Caenorhabditis elegans gst-27 (Glutathione S-Transferase)

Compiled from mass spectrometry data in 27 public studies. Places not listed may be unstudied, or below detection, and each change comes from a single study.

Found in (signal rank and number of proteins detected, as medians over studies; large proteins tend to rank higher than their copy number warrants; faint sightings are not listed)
young adult	rank 510 of 4900 (3 studies, 380 to 650)
larva	rank 500 of 3300 (1 study)
whole organism	rank 610 of 4100 (6 studies, 350 to 850)
whole animal	rank 710 of 4700 (4 studies, 500 to 1900)
whole body	rank 600 of 3300 (8 studies, middle half 440 to 800)
gonad	rank 540 of 2500 (1 study)
dauer larva	rank 750 of 3100 (1 study)
intestine	rank 700 of 2100 (1 study)
adult worm	rank 800 of 2100 (1 study)
L4 larva	rank 770 of 1700 (1 study)

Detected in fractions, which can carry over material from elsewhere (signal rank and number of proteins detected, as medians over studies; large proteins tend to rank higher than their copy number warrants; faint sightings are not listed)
whole animal, insoluble fraction	rank 890 of 3900 (1 study)

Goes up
L3 larvae (exiting dauer) vs dauer larvae, in whole daf-2(e1370) mutant Caenorhabditis elegans larvae: 1.9-fold (n=3)

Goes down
adult day 10 vs adult day 1, in single whole adult Caenorhabditis elegans worms: 2.8-fold (n=10)
adult day 10 vs adult day 5, in single whole adult Caenorhabditis elegans worms: 2.2-fold (n=10)
UV-B (60 mJ/cm2, 6 h) vs mock treatment, in whole L1 larvae of Caenorhabditis elegans (wild type N2): 2.3-fold (n=5)
UV-B (60 mJ/cm2, 6 h) vs mock treatment, in whole L1 larvae of Caenorhabditis elegans lin-52(n771) mutants: 1.9-fold (n=5)
day 6 vs day 0, wild type, in insoluble protein aggregates from Caenorhabditis elegans: 3.1-fold (n=3)
ufd-3 mutant vs wild type, in whole Caenorhabditis elegans worms: 1.7-fold (n=3)
day 5 vs day 1 of adulthood, wild type, in whole adult C. elegans worms: 1.5-fold (n=4)
day 15 vs day 1 of adulthood, wild type, in whole adult C. elegans worms: 2.3-fold (n=4)
ncl-1 RNAi vs control RNAi at adult day 2, in whole adult Caenorhabditis elegans worms fed E. coli HT115: 1.5-fold (n=5)
adult day 12 vs adult day 2, both control RNAi, in whole adult Caenorhabditis elegans worms fed E. coli HT115: 3.5-fold (n=5)
200 µg/mL silica nanoparticles vs water mock control, in whole 4-day-old adult Caenorhabditis elegans EG1285 unc-47p::GFP GABAergic reporter worms: 2.5-fold (n=6)